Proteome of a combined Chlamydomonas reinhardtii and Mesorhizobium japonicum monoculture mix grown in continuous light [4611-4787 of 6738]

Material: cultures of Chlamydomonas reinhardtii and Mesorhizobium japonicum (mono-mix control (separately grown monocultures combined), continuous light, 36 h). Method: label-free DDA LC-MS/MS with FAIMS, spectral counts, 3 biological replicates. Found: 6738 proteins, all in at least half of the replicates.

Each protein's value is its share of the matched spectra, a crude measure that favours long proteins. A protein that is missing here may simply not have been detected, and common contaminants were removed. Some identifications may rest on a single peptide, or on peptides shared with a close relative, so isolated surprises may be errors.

CHLRE_11g467668v5 (NADH dehydrogenase [ubiquinone] 1 beta subcomplex subunit 9) from Chlamydomonas reinhardtii: 42 ppm; CHLRE_13g566150v5 (rRNA methyltransferase 1, mitochondrial) from Chlamydomonas reinhardtii: 42 ppm; WP_010910329.1 (FAD-dependent oxidoreductase) from Mesorhizobium japonicum: 42 ppm; CHLRE_02g095110v5 (Flagellar-associated protein) from Chlamydomonas reinhardtii: 42 ppm; CHLRE_03g180550v5 (5'-nucleotidase) from Chlamydomonas reinhardtii: 42 ppm; CHLRE_06g284850v5 (Timeless N-terminal domain-containing protein) from Chlamydomonas reinhardtii: 42 ppm; CHLRE_05g244236v5 (tRNA (adenine(58)-N(1))-methyltransferase) from Chlamydomonas reinhardtii: 42 ppm; WP_010909121.1 (alpha/beta hydrolase) from Mesorhizobium japonicum: 42 ppm; CHLRE_02g095071v5 (Uncharacterized protein) from Chlamydomonas reinhardtii: 42 ppm; CHLRE_16g682750v5 (Uncharacterized protein) from Chlamydomonas reinhardtii: 42 ppm; CHLRE_10g439350v5 (Uncharacterized protein) from Chlamydomonas reinhardtii: 42 ppm; CHLRE_06g296900v5 (HTH three-helical bundle domain-containing protein) from Chlamydomonas reinhardtii: 42 ppm; WP_044548282.1 (hypothetical protein) from Mesorhizobium japonicum: 42 ppm; CHLRE_06g260600v5 (EF-hand domain-containing protein) from Chlamydomonas reinhardtii: 42 ppm; ispDF (Bifunctional enzyme IspD/IspF) from Mesorhizobium japonicum: 42 ppm; WP_010915714.1 (glycosyltransferase) from Mesorhizobium japonicum: 42 ppm; WP_010910175.1 (GNAT family N-acetyltransferase) from Mesorhizobium japonicum: 42 ppm; CHLRE_01g025150v5 (Uncharacterized protein) from Chlamydomonas reinhardtii: 42 ppm.
WP_010915578.1 (LPS biosynthesis protein) from Mesorhizobium japonicum: 42 ppm; fabH (Beta-ketoacyl-[acyl-carrier-protein] synthase III) from Mesorhizobium japonicum: 42 ppm; CHLRE_01g020305v5 (Uncharacterized protein) from Chlamydomonas reinhardtii: 42 ppm; WP_010910676.1 (GntR family transcriptional regulator) from Mesorhizobium japonicum: 42 ppm; hisI (Phosphoribosyl-AMP cyclohydrolase) from Mesorhizobium japonicum: 42 ppm; CHLRE_01g018600v5 (BAP29/BAP31 transmembrane domain-containing protein) from Chlamydomonas reinhardtii: 42 ppm; WP_010909626.1 (OsmC family protein) from Mesorhizobium japonicum: 42 ppm; WP_010915831.1 (type II toxin-antitoxin system ParD family antitoxin) from Mesorhizobium japonicum: 42 ppm; WP_244420716.1 (hypothetical protein) from Mesorhizobium japonicum: 42 ppm; WP_010910775.1 (glycoside hydrolase family 127 protein) from Mesorhizobium japonicum: 42 ppm; dhaA (Haloalkane dehalogenase) from Mesorhizobium japonicum: 42 ppm; WP_010912702.1 (SDR family oxidoreductase) from Mesorhizobium japonicum: 42 ppm; WP_010912236.1 (CoA-transferase subunit beta) from Mesorhizobium japonicum: 42 ppm; WP_010912780.1 (bifunctional nicotinamidase/pyrazinamidase) from Mesorhizobium japonicum: 42 ppm; CHLRE_10g429601v5 (TatD related DNase) from Chlamydomonas reinhardtii: 42 ppm; CHLRE_10g433400v5 (Mitochondrial pyruvate carrier) from Chlamydomonas reinhardtii: 42 ppm; CHLRE_02g084050v5 (Translocation protein SEC62) from Chlamydomonas reinhardtii: 42 ppm; CHLRE_02g082600v5 (Uncharacterized protein) from Chlamydomonas reinhardtii: 42 ppm.
CHLRE_02g082350v5 (Uncharacterized protein) from Chlamydomonas reinhardtii: 42 ppm; WP_010912851.1 (5-deoxy-glucuronate isomerase) from Mesorhizobium japonicum: 42 ppm; WP_010912916.1 (alpha/beta hydrolase) from Mesorhizobium japonicum: 42 ppm; CHLRE_10g440400v5 (Uncharacterized protein) from Chlamydomonas reinhardtii: 42 ppm; WP_010911902.1 (PAS domain-containing protein) from Mesorhizobium japonicum: 42 ppm; WP_010911090.1 (ATP-binding protein) from Mesorhizobium japonicum: 42 ppm; CHLRE_02g078200v5 (Uncharacterized protein) from Chlamydomonas reinhardtii: 42 ppm; CHLRE_02g077650v5 (Tyrosine specific protein phosphatases domain-containing protein) from Chlamydomonas reinhardtii: 42 ppm; CHLRE_10g444500v5 (Uncharacterized protein) from Chlamydomonas reinhardtii: 42 ppm; WP_010911588.1 (copper chaperone PCu(A)C) from Mesorhizobium japonicum: 42 ppm; CHLRE_02g074700v5 (Uncharacterized protein) from Chlamydomonas reinhardtii: 42 ppm; WP_010913765.1 (fumarate hydratase) from Mesorhizobium japonicum: 42 ppm; CHLRE_01g045100v5 (Uncharacterized protein) from Chlamydomonas reinhardtii: 42 ppm; WP_010913795.1 (helix-turn-helix domain-containing protein) from Mesorhizobium japonicum: 42 ppm; WP_010914096.1 (pyrroline-5-carboxylate reductase) from Mesorhizobium japonicum: 42 ppm; WP_010914114.1 (HAD family hydrolase) from Mesorhizobium japonicum: 42 ppm; CHLRE_11g468500v5 (Purple acid phosphatase) from Chlamydomonas reinhardtii: 42 ppm; CHLRE_12g507300v5 (Ribosome biogenesis protein NSA2 homolog) from Chlamydomonas reinhardtii: 42 ppm.
CHLRE_12g524200v5 (Signal peptidase complex subunit 2) from Chlamydomonas reinhardtii: 42 ppm; CHLRE_01g001678v5 (Protein kinase domain-containing protein) from Chlamydomonas reinhardtii: 42 ppm; CHLRE_10g460150v5 (ERD4-related membrane protein) from Chlamydomonas reinhardtii: 42 ppm; CHLRE_14g618950v5 (ER membrane protein complex subunit 10) from Chlamydomonas reinhardtii: 42 ppm; WP_080511896.1 (hypothetical protein) from Mesorhizobium japonicum: 42 ppm; mscL2 (Large-conductance mechanosensitive channel 2) from Mesorhizobium japonicum: 42 ppm; CHLRE_15g636896v5 (DUS-like FMN-binding domain-containing protein) from Chlamydomonas reinhardtii: 42 ppm; WP_010910929.1 (hypothetical protein) from Mesorhizobium japonicum: 42 ppm; CHLRE_10g427050v5 (Uncharacterized protein) from Chlamydomonas reinhardtii: 42 ppm; WP_010909604.1 (aspartate aminotransferase family protein) from Mesorhizobium japonicum: 42 ppm; gpt (Xanthine-guanine phosphoribosyltransferase) from Mesorhizobium japonicum: 42 ppm; CHLRE_16g665000v5 (Proteasome maturation factor UMP1) from Chlamydomonas reinhardtii: 42 ppm; CHLRE_16g665450v5 (MIR domain-containing protein) from Chlamydomonas reinhardtii: 42 ppm; WP_080511898.1 (anti-sigma factor) from Mesorhizobium japonicum: 42 ppm; CHLRE_11g482600v5 (Uncharacterized protein) from Chlamydomonas reinhardtii: 42 ppm; WP_157866142.1 (hypothetical protein) from Mesorhizobium japonicum: 42 ppm; CHLRE_16g671800v5 (Phospholipid/glycerol acyltransferase domain-containing protein) from Chlamydomonas reinhardtii: 42 ppm; CHLRE_12g510250v5 (DUF202 domain-containing protein) from Chlamydomonas reinhardtii: 42 ppm.
CHLRE_10g430400v5 (Ribosomal protein L37) from Chlamydomonas reinhardtii: 42 ppm; CHLRE_16g676200v5 (GB1/RHD3-type G domain-containing protein) from Chlamydomonas reinhardtii: 42 ppm; CHLRE_17g716600v5 (Uncharacterized protein) from Chlamydomonas reinhardtii: 42 ppm; CHLRE_16g678437v5 (Cytochrome P450) from Chlamydomonas reinhardtii: 42 ppm; CHLRE_08g376350v5 (Uncharacterized protein) from Chlamydomonas reinhardtii: 42 ppm; WP_157866233.1 (hypothetical protein) from Mesorhizobium japonicum: 42 ppm; CHLRE_17g713850v5 (serine O-acetyltransferase) from Chlamydomonas reinhardtii: 42 ppm; CHLRE_17g708250v5 (Uncharacterized protein) from Chlamydomonas reinhardtii: 42 ppm; CHLRE_16g683650v5 (Protein kinase domain-containing protein) from Chlamydomonas reinhardtii: 42 ppm; CHLRE_16g685217v5 (Nucleoporin p58/p45) from Chlamydomonas reinhardtii: 42 ppm; CHLRE_16g687406v5 (Uncharacterized protein) from Chlamydomonas reinhardtii: 42 ppm; CHLRE_17g708100v5 (Hypoxanthine phosphoribosyltransferase) from Chlamydomonas reinhardtii: 42 ppm; CHLRE_04g211900v5 (EGF-like domain-containing protein) from Chlamydomonas reinhardtii: 42 ppm; WP_193364000.1 (4-hydroxythreonine-4-phosphate dehydrogenase PdxA) from Mesorhizobium japonicum: 42 ppm; CHLRE_13g604150v5 (Uncharacterized protein) from Chlamydomonas reinhardtii: 42 ppm; CHLRE_13g586000v5 (AMP-dependent synthetase/ligase domain-containing protein) from Chlamydomonas reinhardtii: 42 ppm; CHLRE_17g721450v5 (Uncharacterized protein) from Chlamydomonas reinhardtii: 42 ppm; CHLRE_12g511700v5 (Uncharacterized protein) from Chlamydomonas reinhardtii: 42 ppm.
CHLRE_01g000400v5 (Nucleotide-diphospho-sugar transferase domain-containing protein) from Chlamydomonas reinhardtii: 42 ppm; mlr2098 (UPF0337 protein mlr2098) from Mesorhizobium japonicum: 42 ppm; CHLRE_13g567700v5 (Histone H2A) from Chlamydomonas reinhardtii: 42 ppm; WP_044548338.1 (phosphoenolpyruvate hydrolase family protein) from Mesorhizobium japonicum: 42 ppm; WP_044548796.1 (lipopolysaccharide biosynthesis protein) from Mesorhizobium japonicum: 42 ppm; CHLRE_12g529050v5 (Uncharacterized protein) from Chlamydomonas reinhardtii: 42 ppm; WP_044548834.1 (trimethylamine methyltransferase family protein) from Mesorhizobium japonicum: 42 ppm; CHLRE_12g538000v5 (WW domain-containing protein) from Chlamydomonas reinhardtii: 42 ppm; WP_044549497.1 (aldehyde dehydrogenase family protein) from Mesorhizobium japonicum: 42 ppm; CHLRE_12g547050v5 (Uncharacterized protein) from Chlamydomonas reinhardtii: 42 ppm; CHLRE_12g547450v5 (VPS9 domain-containing protein) from Chlamydomonas reinhardtii: 42 ppm; CHLRE_17g731100v5 (Uncharacterized protein) from Chlamydomonas reinhardtii: 42 ppm; CHLRE_17g729650v5 (Calcineurin-like phosphoesterase domain-containing protein) from Chlamydomonas reinhardtii: 42 ppm; CHLRE_06g283950v5 (Chlorophyll a-b binding protein, chloroplastic) from Chlamydomonas reinhardtii: 42 ppm; WP_048894799.1 (MurR/RpiR family transcriptional regulator) from Mesorhizobium japonicum: 42 ppm; CHLRE_12g554600v5 (Uncharacterized protein) from Chlamydomonas reinhardtii: 42 ppm; CHLRE_17g723150v5 (Endoplasmic reticulum oxidoreductin 1) from Chlamydomonas reinhardtii: 42 ppm; WP_063825849.1 (DUF2147 domain-containing protein) from Mesorhizobium japonicum: 42 ppm.
CHLRE_13g569050v5 (Uncharacterized protein) from Chlamydomonas reinhardtii: 42 ppm; CHLRE_13g569750v5 (WW domain-containing protein) from Chlamydomonas reinhardtii: 42 ppm; CHLRE_13g570851v5 (Uncharacterized protein) from Chlamydomonas reinhardtii: 42 ppm; CHLRE_13g570900v5 (peptide-methionine (S)-S-oxide reductase) from Chlamydomonas reinhardtii: 42 ppm; CHLRE_13g571650v5 (DNA-directed RNA polymerases I, II, and III subunit RPABC5) from Chlamydomonas reinhardtii: 42 ppm; CHLRE_13g571750v5 (MIR domain-containing protein) from Chlamydomonas reinhardtii: 42 ppm; CHLRE_13g576200v5 (Uncharacterized protein) from Chlamydomonas reinhardtii: 42 ppm; CHLRE_17g722050v5 (Histone deacetylase complex subunit SAP30 Sin3 binding domain-containing protein) from Chlamydomonas reinhardtii: 42 ppm; WP_010910379.1 (sugar ABC transporter ATP-binding protein) from Mesorhizobium japonicum: 42 ppm; CHLRE_01g004400v5 (Uncharacterized protein) from Chlamydomonas reinhardtii: 42 ppm; CHLRE_08g376000v5 (Uncharacterized protein) from Chlamydomonas reinhardtii: 42 ppm; CHLRE_09g407100v5 (S5 DRBM domain-containing protein) from Chlamydomonas reinhardtii: 42 ppm; CHLRE_03g199550v5 (DRBM domain-containing protein) from Chlamydomonas reinhardtii: 42 ppm; CHLRE_04g215350v5 (WD repeat-containing protein 75 second beta-propeller domain-containing protein) from Chlamydomonas reinhardtii: 42 ppm; CHLRE_06g278103v5 (DOMON domain-containing protein) from Chlamydomonas reinhardtii: 42 ppm; CHLRE_03g171650v5 (RNA helicase) from Chlamydomonas reinhardtii: 42 ppm; CHLRE_09g388245v5 (Essential protein Yae1 N-terminal domain-containing protein) from Chlamydomonas reinhardtii: 42 ppm; CHLRE_03g171600v5 (Survival protein SurE-like phosphatase/nucleotidase domain-containing protein) from Chlamydomonas reinhardtii: 42 ppm.
CHLRE_10g426250v5 (Pre-rRNA-processing protein TSR2) from Chlamydomonas reinhardtii: 42 ppm; CHLRE_02g141450v5 (UBC core domain-containing protein) from Chlamydomonas reinhardtii: 42 ppm; CHLRE_09g405450v5 (Uncharacterized protein) from Chlamydomonas reinhardtii: 42 ppm; CHLRE_06g299850v5 (Uncharacterized protein) from Chlamydomonas reinhardtii: 42 ppm; CHLRE_03g190150v5 (Uncharacterized protein) from Chlamydomonas reinhardtii: 42 ppm; CHLRE_09g391541v5 (FCP1 homology domain-containing protein) from Chlamydomonas reinhardtii: 42 ppm; CHLRE_06g294850v5 (E2 ubiquitin-conjugating enzyme) from Chlamydomonas reinhardtii: 42 ppm; CHLRE_07g331750v5 (Uncharacterized protein) from Chlamydomonas reinhardtii: 42 ppm; CHLRE_02g107950v5 (Uncharacterized protein) from Chlamydomonas reinhardtii: 42 ppm; CHLRE_07g330450v5 (KOW domain-containing protein) from Chlamydomonas reinhardtii: 42 ppm; CHLRE_06g294750v5 (Uncharacterized protein) from Chlamydomonas reinhardtii: 42 ppm; CHLRE_03g192350v5 (Kelch repeat protein) from Chlamydomonas reinhardtii: 42 ppm; CHLRE_07g325600v5 (Glutaredoxin domain-containing protein) from Chlamydomonas reinhardtii: 42 ppm; CHLRE_09g399589v5 (Proteasome assembly chaperone 2) from Chlamydomonas reinhardtii: 42 ppm; CHLRE_03g201750v5 (Uncharacterized protein) from Chlamydomonas reinhardtii: 42 ppm; CHLRE_06g291650v5 (Uncharacterized protein) from Chlamydomonas reinhardtii: 42 ppm; CHLRE_06g290500v5 (non-specific serine/threonine protein kinase) from Chlamydomonas reinhardtii: 42 ppm; CHLRE_09g395917v5 (N-acetyltransferase domain-containing protein) from Chlamydomonas reinhardtii: 42 ppm.
CHLRE_06g287800v5 (Pherophorin domain-containing protein) from Chlamydomonas reinhardtii: 42 ppm; CHLRE_09g394850v5 (LrgB-like protein) from Chlamydomonas reinhardtii: 42 ppm; CHLRE_03g200095v5 (Uncharacterized protein) from Chlamydomonas reinhardtii: 42 ppm; CHLRE_06g286600v5 (Probable ubiquitin carboxyl-terminal hydrolase MINDY-4) from Chlamydomonas reinhardtii: 42 ppm; CHLRE_06g284100v5 (Rh protein) from Chlamydomonas reinhardtii: 42 ppm; CHLRE_02g101000v5 (Phosphoribulokinase/uridine kinase domain-containing protein) from Chlamydomonas reinhardtii: 42 ppm; CHLRE_06g274400v5 (Alpha N-terminal protein methyltransferase 1) from Chlamydomonas reinhardtii: 42 ppm; CHLRE_06g260200v5 (Uncharacterized protein) from Chlamydomonas reinhardtii: 42 ppm; CHLRE_04g228550v5 (Uncharacterized protein) from Chlamydomonas reinhardtii: 42 ppm; CHLRE_10g422700v5 (Methyltransferase type 11 domain-containing protein) from Chlamydomonas reinhardtii: 42 ppm; CHLRE_03g180200v5 (Uncharacterized protein) from Chlamydomonas reinhardtii: 42 ppm; CHLRE_03g144324v5 (Uncharacterized protein) from Chlamydomonas reinhardtii: 42 ppm; CHLRE_05g240200v5 (RING-type domain-containing protein) from Chlamydomonas reinhardtii: 42 ppm; CHLRE_03g144064v5 (PDZ domain-containing protein) from Chlamydomonas reinhardtii: 42 ppm; CHLRE_02g088700v5 (U1-type domain-containing protein) from Chlamydomonas reinhardtii: 42 ppm; CHLRE_03g162400v5 (TOG domain-containing protein) from Chlamydomonas reinhardtii: 42 ppm; CHLRE_03g144647v5 (Uncharacterized protein) from Chlamydomonas reinhardtii: 42 ppm; CHLRE_03g145607v5 (Trafficking protein particle complex subunit) from Chlamydomonas reinhardtii: 42 ppm.
CHLRE_08g379450v5 (beta-galactosidase) from Chlamydomonas reinhardtii: 42 ppm; CHLRE_09g416650v5 (Glycosyltransferase) from Chlamydomonas reinhardtii: 42 ppm; CHLRE_09g415900v5 (Sugar phosphate transporter domain-containing protein) from Chlamydomonas reinhardtii: 42 ppm; CHLRE_02g113050v5 (glycerophosphodiester phosphodiesterase) from Chlamydomonas reinhardtii: 42 ppm; CHLRE_03g153750v5 (SnoaL-like domain-containing protein) from Chlamydomonas reinhardtii: 42 ppm; CHLRE_02g142086v5 (Nitric oxide synthase-interacting protein zinc-finger domain-containing protein) from Chlamydomonas reinhardtii: 42 ppm; CHLRE_02g095100v5 (Pyridoxamine 5'-phosphate oxidase Alr4036 family FMN-binding domain-containing protein) from Chlamydomonas reinhardtii: 42 ppm; CHLRE_06g306550v5 (Uncharacterized protein) from Chlamydomonas reinhardtii: 42 ppm; CHLRE_06g268150v5 (non-specific serine/threonine protein kinase) from Chlamydomonas reinhardtii: 42 ppm; CHLRE_08g359650v5 (Uncharacterized protein) from Chlamydomonas reinhardtii: 42 ppm; CHLRE_09g386161v5 (Methyltransferase FkbM domain-containing protein) from Chlamydomonas reinhardtii: 42 ppm; CHLRE_08g361850v5 (Uncharacterized protein) from Chlamydomonas reinhardtii: 42 ppm; CHLRE_04g225850v5 (Uncharacterized protein) from Chlamydomonas reinhardtii: 42 ppm; CHLRE_12g521000v5 (Uncharacterized protein) from Chlamydomonas reinhardtii: 42 ppm; CHLRE_03g164101v5 (Sm domain-containing protein) from Chlamydomonas reinhardtii: 42 ppm.